At5g56590 – Glucan endo-1,3-beta-glucosidase 13, Arabidopsis thaliana [Q9FJU9]

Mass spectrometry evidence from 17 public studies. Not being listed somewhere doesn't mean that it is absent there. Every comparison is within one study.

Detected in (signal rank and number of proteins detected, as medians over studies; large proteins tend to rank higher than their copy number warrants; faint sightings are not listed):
- leaf — no. 1500 of 4000 (2 studies, 300 to 2700)
- seed — no. 2600 of 7800 (1 study)
- whole plant — no. 2900 of 7500 (2 studies, 2800 to 2900)
- shoot — no. 3400 of 6000 (3 studies, 2200 to 3700)
- seedling — no. 3900 of 6100 (5 studies, 2900 to 4100)

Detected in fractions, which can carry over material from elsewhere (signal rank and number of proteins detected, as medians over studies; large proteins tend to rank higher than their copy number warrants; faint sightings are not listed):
- cultured cells, clathrin-coated vesicles — no. 420 of 3400 (1 study)
- root, plasma membrane — no. 1400 of 4800 (1 study)

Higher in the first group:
- Cvi-0 vs Col-0, imbibed seeds, monosomal fraction, in seeds of Arabidopsis thaliana accession Cvi-0 vs seeds of Arabidopsis thaliana accession Col-0: 4.3-fold (n=3)
- nitrogen starvation vs control with nitrogen, in Arabidopsis thaliana Col-0 plants: quantified only in nitrogen starvation (n=4)

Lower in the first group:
- gnat7 knockout vs wild type, in rosette leaves of 7-week-old Arabidopsis thaliana Col-0 plants grown in short days: 3.4-fold (n=4)
- imbibed (48 h) vs after-ripened seeds, monosomal fraction, in seeds of Arabidopsis thaliana accession Col-0: 9.5-fold (n=3)
- imbibed (48 h) vs freshly harvested seeds, polysomal fraction, in seeds of Arabidopsis thaliana accession Col-0: 5.8-fold (n=3)
- imbibed (48 h) vs after-ripened seeds, monosomal fraction, in seeds of Arabidopsis thaliana accession Cvi-0: 2.4-fold (n=3)
- 150 mM NaCl for 2 days vs untreated, in Col-0, in seedlings of Arabidopsis thaliana Col-0: 1.9-fold (n=3)
- proUBQ10::sfGFP-MfnG (OMY-producing) vs wild type, in shoots of 14-day-old Arabidopsis thaliana seedlings grown on MS Gelzan plates: 1.7-fold (n=3)